# BPHL (AB hydrolase-1 domain-containing protein) in Cavia porcellus [A0A286XIY9]

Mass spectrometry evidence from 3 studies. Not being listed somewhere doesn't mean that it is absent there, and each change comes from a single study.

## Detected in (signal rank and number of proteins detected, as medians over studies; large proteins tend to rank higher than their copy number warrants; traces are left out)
- sclera	rank 1100 of 6100 (1 study)
- choroid	rank 1400 of 6700 (1 study)
- cochlea	rank 730 of 1300 (1 study)
- retina	rank 1800 of 6600 (1 study)

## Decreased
- aortic constriction plus isoproterenol heart failure vs sham control [left ventricle free wall of guinea pig hearts]: 1.5x (n=4)